Sus scrofa LBR – Lamin-B receptor

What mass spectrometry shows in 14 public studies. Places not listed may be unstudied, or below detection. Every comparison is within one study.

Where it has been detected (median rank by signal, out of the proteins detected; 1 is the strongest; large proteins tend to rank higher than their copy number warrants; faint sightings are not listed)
• lung — no. 420 of 2800 (2 studies, 390 to 460)
• lung — no. 810 of 6100 (1 study)
• pancreatic ductal organoids — no. 1100 of 8300 (1 study)
• airway leukocytes — no. 610 of 2400 (1 study)
• cecum — no. 950 of 3500 (1 study)
• ileum — no. 1100 of 3300 (1 study)
• jejunum — no. 1100 of 3500 (1 study)
• proximal colon — no. 1300 of 3500 (1 study)
• endometrium — no. 1600 of 5100 (1 study)
• granulosa cells — no. 1400 of 3100 (1 study)
• stomach fundus — no. 1300 of 2400 (1 study)
• IPEC-J2 cells — no. 1300 of 2000 (1 study)
• anterior pituitary cells — no. 2300 of 6400 (1 study)
• IPEC-J2 cells (Sus scrofa with Salmonella enterica) — no. 1300 of 2100 (1 study)
• distal colon — no. 1600 of 3200 (1 study)
• stomach pylorus — no. 1700 of 3000 (1 study)
• lung upper lobe — no. 1800 of 2900 (1 study)
• longissimus dorsi muscle — no. 2400 of 5100 (1 study)
• lung lower lobe — no. 1900 of 3200 (1 study)
• liver — no. 2800 of 5600 (1 study)
• pancreas — no. 3400 of 6900 (1 study)

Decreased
• 6 months vs 0 months old, large-body Lijiang pigs, in longissimus dorsi muscle of large-body Lijiang pigs: 2.1-fold (n=3)